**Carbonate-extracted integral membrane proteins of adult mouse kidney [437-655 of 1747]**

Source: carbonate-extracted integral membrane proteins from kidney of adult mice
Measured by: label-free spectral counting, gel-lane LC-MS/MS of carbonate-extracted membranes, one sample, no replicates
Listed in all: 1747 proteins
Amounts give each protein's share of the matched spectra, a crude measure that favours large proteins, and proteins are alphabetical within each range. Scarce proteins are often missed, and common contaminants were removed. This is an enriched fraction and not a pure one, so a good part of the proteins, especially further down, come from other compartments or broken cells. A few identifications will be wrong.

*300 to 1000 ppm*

| symbol | accession | name | known location |
| --- | --- | --- | --- |
| Abcb1a | P21447 | ATP-dependent translocase ABCB1 | cell membrane and apical cell membrane |
| Abcc1 | O35379 | Multidrug resistance-associated protein 1 | cell membrane and basolateral cell membrane |
| Abhd12 | Q99LR1 | Lysophosphatidylserine lipase ABHD12 | endoplasmic reticulum and mitochondrion |
| Acaa1b | Q8VCH0 | 3-ketoacyl-CoA thiolase B, peroxisomal | peroxisome |
| Acad11 | Q80XL6 | Acyl-CoA dehydrogenase family member 11 | peroxisome and mitochondrion |
| Acat1 | Q8QZT1 | Acetyl-CoA acetyltransferase, mitochondrial | mitochondrion |
| Acox3 | Q9EPL9 | Peroxisomal acyl-coenzyme A oxidase 3 | peroxisome |
| Acp6 | Q8BP40 | Lysophosphatidic acid phosphatase type 6 | mitochondrion |
| Acsl5 | Q8JZR0 | Long-chain-fatty-acid--CoA ligase 5 | mitochondrion and endoplasmic reticulum |
| Actn1 | Q7TPR4 | Alpha-actinin-1 | cytoplasm and cytoskeleton |
| Acy3 | Q91XE4 | N-acyl-aromatic-L-amino acid amidohydrolase (carboxylate-forming) | apical cell membrane and cytoplasm |
| Adh1 | P00329 | Alcohol dehydrogenase 1 | cytoplasm |
| Afg3l1 | Q920A7 | Mitochondrial inner membrane m-AAA protease component AFG3L1 | mitochondrion |
| Agk | Q9ESW4 | Acylglycerol kinase, mitochondrial | mitochondrion |
| Akr1b1 | P45376 | Aldo-keto reductase family 1 member B1 | cytoplasm |
| Akr1c21 | Q91WR5 | Aldo-keto reductase family 1 member C21 | cytoplasm |
| Aldoa | P05064 | Fructose-bisphosphate aldolase A | cytoplasm and myofibril |
| Amn | Q99JB7 | Protein amnionless | apical cell membrane and cell membrane |
| Ank1 | Q02357 | Ankyrin-1 | cytoplasm and cytoskeleton |
| Ap2b1 | Q9DBG3 | AP-2 complex subunit beta | cell membrane and membrane |
| Apoa4 | P06728 | Apolipoprotein A-IV | secreted |
| Apoe | P08226 | Apolipoprotein E | secreted and extracellular space |
| Apoo | Q9DCZ4 | MICOS complex subunit Mic26 | mitochondrion and endoplasmic reticulum |
| Atp11c | Q9QZW0 | Phospholipid-transporting ATPase 11C | cell membrane and endoplasmic reticulum |
| Atp2b2 | Q9R0K7 | Plasma membrane calcium-transporting ATPase 2 | cell membrane and apical cell membrane |
| Atp2b4 | Q6Q477 | Plasma membrane calcium-transporting ATPase 4 | membrane and cell projection |
| Atp5me | Q06185 | ATP synthase F(0) complex subunit e, mitochondrial | mitochondrion |
| Atp6v0c | P63082 | V-type proton ATPase 16 kDa proteolipid subunit c | cytoplasmic vesicle and clathrin-coated vesicle membrane |
| Atp6v1f | Q9D1K2 | V-type proton ATPase subunit F | cytoplasmic vesicle and secretory vesicle |
| Aup1 | P70295 | Lipid droplet-regulating VLDL assembly factor AUP1 | endoplasmic reticulum and lipid droplet |
| Bcs1l | Q9CZP5 | Mitochondrial chaperone BCS1 | mitochondrion |
| Bdh1 | Q80XN0 | D-beta-hydroxybutyrate dehydrogenase, mitochondrial | mitochondrion |
| C2cd2l | Q80X80 | Phospholipid transfer protein C2CD2L | endoplasmic reticulum and cell membrane |
| Ca4 | Q64444 | Carbonic anhydrase 4 | cell membrane |
| Casr | Q9QY96 | Extracellular calcium-sensing receptor | cell membrane |
| Ccdc51 | Q3URS9 | Mitochondrial potassium channel | mitochondrion |
| Cct4 | P80315 | T-complex protein 1 subunit delta | cytoplasm and melanosome |
| Cdh1 | P09803 | Cadherin-1 | cell junction and adherens junction |
| Cdhr2 | E9Q7P9 | Cadherin-related family member 2 | apical cell membrane and cell projection |
| Ckap4 | Q8BMK4 | Cytoskeleton-associated protein 4 | endoplasmic reticulum and cell membrane |
| Clcc1 | Q99LI2 | Chloride channel CLIC-like protein 1 | endoplasmic reticulum |
| Clic1 | Q9Z1Q5 | Chloride intracellular channel protein 1 | nucleus and cytoplasm |
| Clic5 | Q8BXK9 | Chloride intracellular channel protein 5 | Golgi and cytoplasm |
| Clpb | Q60649 | Mitochondrial disaggregase | mitochondrion |
| Coro1c | Q9WUM4 | Coronin-1C | cell membrane and cell projection |
| Cs | Q9CZU6 | Citrate synthase, mitochondrial | mitochondrion |
| Cyp27a1 | Q9DBG1 | Sterol 26-hydroxylase, mitochondrial | mitochondrion |
| Cyp2d9 | P11714 | Cytochrome P450 2D9 | endoplasmic reticulum and microsome membrane |
| Cyp2j11 | Q66JP5 | unspecific monooxygenase |  |
| Cyp4a12a | Q91WL5 | Cytochrome P450 4A12A | endoplasmic reticulum and microsome membrane |
| Dab2 | P98078 | Disabled homolog 2 | cytoplasmic vesicle and clathrin-coated vesicle membrane |
| Dbt | P53395 | Lipoamide acyltransferase component of branched-chain alpha-keto acid dehydrogenase complex, mitochondrial | mitochondrion |
| Dhcr24 | Q8VCH6 | Delta(24)-sterol reductase | endoplasmic reticulum and Golgi |
| Dhrs1 | Q99L04 | Dehydrogenase/reductase SDR family member 1 | endoplasmic reticulum |
| Dhrs7b | Q99J47 | Dehydrogenase/reductase SDR family member 7B | endoplasmic reticulum |
| Dlat | Q8BMF4 | Dihydrolipoyllysine-residue acetyltransferase component of pyruvate dehydrogenase complex, mitochondrial | mitochondrion |
| Dld | O08749 | Dihydrolipoyl dehydrogenase, mitochondrial | mitochondrion and nucleus |
| Dnaja1 | P63037 | DnaJ homolog subfamily A member 1 | membrane and cytoplasm |
| Dnajb11 | Q99KV1 | DnaJ homolog subfamily B member 11 | endoplasmic reticulum |
| Dnajc3 | Q91YW3 | DnaJ homolog subfamily C member 3 | endoplasmic reticulum |
| Dysf | Q9ESD7 | Dysferlin | cell membrane and sarcolemma |
| Ecsit | Q9QZH6 | Evolutionarily conserved signaling intermediate in Toll pathway, mitochondrial | cytoplasm and nucleus |
| Emc2 | Q9CRD2 | ER membrane protein complex subunit 2 | endoplasmic reticulum |
| Ephx2 | P34914 | Bifunctional epoxide hydrolase 2 | cytoplasm and peroxisome |
| Eps8 | Q08509 | Epidermal growth factor receptor kinase substrate 8 | cytoplasm and cell cortex |
| Erp44 | Q9D1Q6 | Endoplasmic reticulum resident protein 44 | endoplasmic reticulum |
| Esyt1 | Q3U7R1 | Extended synaptotagmin-1 | endoplasmic reticulum and cell membrane |
| Etfa | Q99LC5 | Electron transfer flavoprotein subunit alpha, mitochondrial | mitochondrion |
| Fam151a | Q8QZW3 | Protein FAM151A | membrane |
| Fam162a | Q9D6U8 | Protein FAM162A | mitochondrion |
| Fh | P97807 | Fumarate hydratase, mitochondrial | mitochondrion and cytoplasm |
| Galnt1 | O08912 | Polypeptide N-acetylgalactosaminyltransferase 1 | Golgi and secreted |
| Gas2 | P11862 | Growth arrest-specific protein 2 | cytoplasm and cytoskeleton |
| Gcdh | Q60759 | Glutaryl-CoA dehydrogenase, mitochondrial | mitochondrion |
| Glb1l2 | Q3UPY5 | Beta-galactosidase-1-like protein 2 | secreted |
| Glyat | Q91XE0 | Glycine N-acyltransferase | mitochondrion |
| Gnai1 | B2RSH2 | Guanine nucleotide-binding protein G(i) subunit alpha-1 | nucleus and cytoplasm |
| Gnai3 | Q9DC51 | Guanine nucleotide-binding protein G(i) subunit alpha-3 | cytoplasm and cell membrane |
| Gnaq | P21279 | Guanine nucleotide-binding protein G(q) subunit alpha | cell membrane and Golgi |
| Gnb1 | P62874 | Guanine nucleotide-binding protein G(I)/G(S)/G(T) subunit beta-1 |  |
| Golga5 | Q9QYE6 | Golgin subfamily A member 5 | Golgi |
| Gpam | Q61586 | Glycerol-3-phosphate acyltransferase 1, mitochondrial | mitochondrion |
| Gpc4 | P51655 | Glypican-4 | cell membrane and secreted |
| Gpm6a | P35802 | Neuronal membrane glycoprotein M6-a | cell membrane and cell projection |
| Gpx1 | P11352 | Glutathione peroxidase 1 | cytoplasm and mitochondrion |
| Gpx4 | O70325 | Phospholipid hydroperoxide glutathione peroxidase GPX4 | mitochondrion and cytoplasm |
| Gramd1b | Q80TI0 | Protein Aster-B | endoplasmic reticulum and cell membrane |
| H6pd | Q8CFX1 | GDH/6PGL endoplasmic bifunctional protein | endoplasmic reticulum |
| Hm13 | Q9D8V0 | Signal peptide peptidase | endoplasmic reticulum and membrane |
| Hmox2 | O70252 | Heme oxygenase 2 | microsome membrane and endoplasmic reticulum |
| Hsp90aa1 | P07901 | Heat shock protein HSP 90-alpha | nucleus and cytoplasm |
| Hspa1b | P17879 | Heat shock 70 kDa protein 1B | cytoplasm and cytoskeleton |
| Idh1 | O88844 | Isocitrate dehydrogenase [NADP] cytoplasmic | cytoplasm and cytosol |
| Igf1r | Q60751 | Insulin-like growth factor 1 receptor | cell membrane |
| Itga3 | Q62470 | Integrin alpha-3 | cell membrane and cell projection |
| Itgav | P43406 | Integrin alpha-V | cell membrane and cell junction |
| Ivd | Q9JHI5 | Isovaleryl-CoA dehydrogenase, mitochondrial | mitochondrion |
| Iyd | Q9DCX8 | Iodotyrosine deiodinase 1 | cell membrane and cytoplasmic vesicle membrane |
| Kl | O35082 | Klotho | cell membrane and apical cell membrane |
| Lamb1 | P02469 | Laminin subunit beta-1 | secreted and extracellular space |
| Lap3 | Q9CPY7 | Cytosol aminopeptidase | cytoplasm |
| Ldha | P06151 | L-lactate dehydrogenase A chain | cytoplasm |
| Ldhb | P16125 | L-lactate dehydrogenase B chain | cytoplasm and mitochondrion |
| Lmf2 | Q8C3X8 | Lipase maturation factor 2 | endoplasmic reticulum |
| Lnpep | Q8C129 | Leucyl-cystinyl aminopeptidase | cell membrane and endomembrane system |
| Lrrc59 | Q922Q8 | Leucine-rich repeat-containing protein 59 | microsome membrane and endoplasmic reticulum |
| Lrrc8d | Q8BGR2 | Volume-regulated anion channel subunit LRRC8D | cell membrane and endoplasmic reticulum |
| M6pr | P24668 | Cation-dependent mannose-6-phosphate receptor | lysosome |
| Mccc1 | Q99MR8 | Methylcrotonoyl-CoA carboxylase subunit alpha, mitochondrial | mitochondrion |
| Mcur1 | Q9CXD6 | Mitochondrial calcium uniporter regulator 1 | mitochondrion |
| Me1 | P06801 | NADP-dependent malic enzyme | cytoplasm |
| Mfn1 | Q811U4 | Mitofusin-1 | mitochondrion |
| Mgst3 | Q9CPU4 | Glutathione S-transferase 3, mitochondrial | mitochondrion |
| Micos13 | Q8R404 | MICOS complex subunit MIC13 | mitochondrion |
| Mogat1 | Q91ZV4 | 2-acylglycerol O-acyltransferase 1 | endoplasmic reticulum |
| Mtch1 | Q791T5 | Mitochondrial carrier homolog 1 | mitochondrion |
| Mtnd1 | P03888 | NADH-ubiquinone oxidoreductase chain 1 | mitochondrion |
| Nat8 | Q9JIY7 | N-acetyltransferase 8 | endoplasmic reticulum |
| Nat8f1 | Q9JIZ0 | N-acetyltransferase 8F1 | membrane |
| Nat8f7 | E0CYR6 | N-acetyltransferase family 8 member 7 | membrane |
| Ndufa6 | Q9CQZ5 | NADH dehydrogenase [ubiquinone] 1 alpha subcomplex subunit 6 | mitochondrion |
| Ndufb4 | Q9CQC7 | NADH dehydrogenase [ubiquinone] 1 beta subcomplex subunit 4 | mitochondrion |
| Ndufb5 | Q9CQH3 | NADH dehydrogenase [ubiquinone] 1 beta subcomplex subunit 5, mitochondrial | mitochondrion |
| Ndufb7 | Q9CR61 | NADH dehydrogenase [ubiquinone] 1 beta subcomplex subunit 7 | mitochondrion |
| Ndufs4 | Q9CXZ1 | NADH dehydrogenase [ubiquinone] iron-sulfur protein 4, mitochondrial | mitochondrion |
| Ndufs6 | P52503 | NADH dehydrogenase [ubiquinone] iron-sulfur protein 6, mitochondrial | mitochondrion |
| Nipsnap1 | O55125 | Protein NipSnap homolog 1 | mitochondrion |
| Nme2 | Q01768 | Nucleoside diphosphate kinase B | cytoplasm and cell projection |
| Nptn | P97300 | Neuroplastin | cell membrane and postsynaptic density |
| Nsf | P46460 | Vesicle-fusing ATPase | cytoplasm |
| Nt5c3a | Q9D020 | Cytosolic 5'-nucleotidase 3A | cytoplasm |
| Nt5e | Q61503 | 5'-nucleotidase | cell membrane |
| Nudt19 | P11930 | Acyl-coenzyme A diphosphatase NUDT19 | peroxisome |
| Pakap | O54931 | PALM2-AKAP2 fusion protein | apical cell membrane |
| Pals1 | Q9JLB2 | Protein PALS1 | Golgi and cell membrane |
| Patj | Q63ZW7 | InaD-like protein | cell junction and tight junction |
| Pdzk1ip1 | Q9CQH0 | PDZK1-interacting protein 1 | apical cell membrane |
| Pgap1 | Q3UUQ7 | GPI inositol-deacylase | endoplasmic reticulum |
| Pgk1 | P09411 | Phosphoglycerate kinase 1 | cytoplasm and cytosol |
| Pgrmc1 | O55022 | Membrane-associated progesterone receptor component 1 | microsome membrane and endoplasmic reticulum |
| Pigs | Q6PD26 | GPI-anchor transamidase component PIGS | endoplasmic reticulum |
| Pipox | Q9D826 | Peroxisomal sarcosine oxidase | peroxisome |
| Pkp4 | Q68FH0 | Plakophilin-4 | cell junction and desmosome |
| Ppia | P17742 | Peptidyl-prolyl cis-trans isomerase A | cytoplasm and secreted |
| Preb | Q9WUQ2 | Guanine nucleotide-exchange factor SEC12 | endoplasmic reticulum and nucleus |
| Prom1 | O54990 | Prominin-1 | apical cell membrane and cell projection |
| Ptprk | P35822 | Receptor-type tyrosine-protein phosphatase kappa | membrane |
| Pyroxd2 | Q3U4I7 | Pyridine nucleotide-disulfide oxidoreductase domain-containing protein 2 | mitochondrion |
| Rab18 | P35293 | Ras-related protein Rab-18 | endoplasmic reticulum and Golgi |
| Rab21 | P35282 | Ras-related protein Rab-21 | endoplasmic reticulum and Golgi |
| Rab35 | Q6PHN9 | Ras-related protein Rab-35 | cell membrane and membrane |
| Rab6a | P35279 | Ras-related protein Rab-6A | Golgi and cytoplasmic vesicle |
| Rac1 | P63001 | Ras-related C3 botulinum toxin substrate 1 | cell membrane and melanosome |
| Rala | P63321 | Ras-related protein Ral-A | cell membrane and cleavage furrow |
| Rhot2 | Q8JZN7 | Mitochondrial Rho GTPase 2 | mitochondrion |
| Rida | P52760 | 2-iminobutanoate/2-iminopropanoate deaminase | cytoplasm and nucleus |
| Rmdn3 | Q3UJU9 | Regulator of microtubule dynamics protein 3 | mitochondrion and cytoplasm |
| Rpl10 | Q6ZWV3 | Large ribosomal subunit protein uL16 | cytoplasm |
| Rpl13 | P47963 | Large ribosomal subunit protein eL13 | cytoplasm |
| Rpl28 | P41105 | Large ribosomal subunit protein eL28 | cytoplasm |
| Rpl3 | P27659 | Large ribosomal subunit protein uL3 | nucleus and nucleolus |
| Rpl4 | Q9D8E6 | Large ribosomal subunit protein uL4 | cytoplasm |
| Rpl7a | P12970 | Large ribosomal subunit protein eL8 | cytoplasm |
| Rps27a | P62983 | Ubiquitin-ribosomal protein eS31 fusion protein | cytoplasm and nucleus |
| Sccpdh | Q8R127 | Saccharopine dehydrogenase-like oxidoreductase |  |
| Sdhb | Q9CQA3 | Succinate dehydrogenase [ubiquinone] iron-sulfur subunit, mitochondrial | mitochondrion |
| Sdhc | Q9CZB0 | Succinate dehydrogenase cytochrome b560 subunit, mitochondrial | mitochondrion |
| Sel1l | Q9Z2G6 | Protein sel-1 homolog 1 | endoplasmic reticulum |
| Selenbp1 | P17563 | Methanethiol oxidase | nucleus and cytoplasm |
| Serpina1d | Q00897 | Alpha-1-antitrypsin 1-4 | secreted |
| Serpinh1 | P19324 | Serpin H1 | endoplasmic reticulum |
| Shmt2 | Q9CZN7 | Serine hydroxymethyltransferase, mitochondrial | mitochondrion and cytoplasm |
| Slc13a3 | Q91Y63 | Na(+)/dicarboxylate cotransporter 3 | cell membrane |
| Slc16a1 | P53986 | Monocarboxylate transporter 1 | cell membrane and basolateral cell membrane |
| Slc22a18 | A0A0R4J0P7 | Solute carrier family 22 member 18 |  |
| Slc22a2 | O70577 | Solute carrier family 22 member 2 | basolateral cell membrane and basal cell membrane |
| Slc22a26 | Q91WJ2 | Solute carrier family 22 (organic cation transporter), member 26 |  |
| Slc22a5 | Q9Z0E8 | Organic cation/carnitine transporter 2 | apical cell membrane and basal cell membrane |
| Slc25a22 | Q9D6M3 | Mitochondrial glutamate carrier 1 | mitochondrion |
| Slc27a1 | Q60714 | Long-chain fatty acid transport protein 1 | cell membrane and mitochondrion |
| Slc27a4 | Q91VE0 | Long-chain fatty acid transport protein 4 | endoplasmic reticulum |
| Slc2a2 | P14246 | Solute carrier family 2, facilitated glucose transporter member 2 | cell membrane |
| Slc33a1 | Q99J27 | Acetyl-coenzyme A transporter 1 | endoplasmic reticulum |
| Slc37a4 | A0A1L1SUI3 | Solute carrier family 37 (glucose-6-phosphate transporter), member 4 |  |
| Slc43a2 | Q8CGA3 | Large neutral amino acids transporter small subunit 4 | cell membrane and basolateral cell membrane |
| Slc5a11 | Q8K0E3 | Sodium/myo-inositol cotransporter 2 | membrane and apical cell membrane |
| Slc5a12 | Q49B93 | Sodium-coupled monocarboxylate transporter 2 | apical cell membrane |
| Slc5a9 | Q8VDT1 | Sodium/glucose cotransporter 4 | cell membrane |
| Slc6a20b | O88575 | Sodium- and chloride-dependent transporter XTRP3B | apical cell membrane |
| Slc8a1 | P70414 | Sodium/calcium exchanger 1 | cell membrane |
| Slmap | Q3URD3 | Sarcolemmal membrane-associated protein | cell membrane and sarcolemma |
| Sord | Q64442 | Sorbitol dehydrogenase | mitochondrion and cell projection |
| Spcs2 | Q9CYN2 | Signal peptidase complex subunit 2 | endoplasmic reticulum |
| Sptlc1 | O35704 | Serine palmitoyltransferase 1 | endoplasmic reticulum |
| Sptlc2 | P97363 | Serine palmitoyltransferase 2 | endoplasmic reticulum |
| Stoml2 | Q99JB2 | Stomatin-like protein 2, mitochondrial | cell membrane and mitochondrion |
| Stx7 | O70439 | Syntaxin-7 | early endosome membrane |
| Suclg2 | Q9Z2I8 | Succinate--CoA ligase [GDP-forming] subunit beta, mitochondrial | mitochondrion |
| Surf4 | Q64310 | Surfeit locus protein 4 | endoplasmic reticulum and Golgi |
| Tbl2 | Q9R099 | Transducin beta-like protein 2 |  |
| Tcirg1 | Q9JL12 | V-type proton ATPase subunit a |  |
| Tf | Q921I1 | Serotransferrin | secreted |
| Tln1 | P26039 | Talin-1 | cell projection and ruffle membrane |
| Tm9sf4 | Q8BH24 | Transmembrane 9 superfamily member 4 | membrane and Golgi |
| Tmed10 | Q9D1D4 | Transmembrane emp24 domain-containing protein 10 | endoplasmic reticulum and Golgi |
| Tmed2 | Q9R0Q3 | Transmembrane emp24 domain-containing protein 2 | cytoplasmic vesicle membrane and cytoplasmic vesicle |
| Tmed4 | Q8R1V4 | Transmembrane emp24 domain-containing protein 4 | endoplasmic reticulum |
| Tmed7 | D3YZZ5 | Transmembrane emp24 domain-containing protein 7 |  |
| Tmed9 | Q99KF1 | Transmembrane emp24 domain-containing protein 9 | endoplasmic reticulum and Golgi |
| Tmem135 | Q9CYV5 | Transmembrane protein 135 | mitochondrion and peroxisome |
| Tmem33 | Q9CR67 | Transmembrane protein 33 | endoplasmic reticulum and melanosome |
| Tmt1b | Q9DD20 | Thiol S-methyltransferase TMT1B | endoplasmic reticulum and lipid droplet |
| Tomm40 | Q9QYA2 | Mitochondrial import receptor subunit TOM40 homolog | mitochondrion |
| Tspo | P50637 | Translocator protein | mitochondrion and membrane |
| Tufm | Q8BFR5 | Elongation factor Tu, mitochondrial | mitochondrion |
| Ucp1 | P12242 | Mitochondrial brown fat uncoupling protein 1 | mitochondrion |
| Vnn1 | Q9Z0K8 | Pantetheinase | cell membrane |
| Xpnpep2 | B1AVD1 | Xaa-Pro aminopeptidase 2 | cell membrane |
| Ywhaz | P63101 | 14-3-3 protein zeta/delta | cytoplasm and melanosome |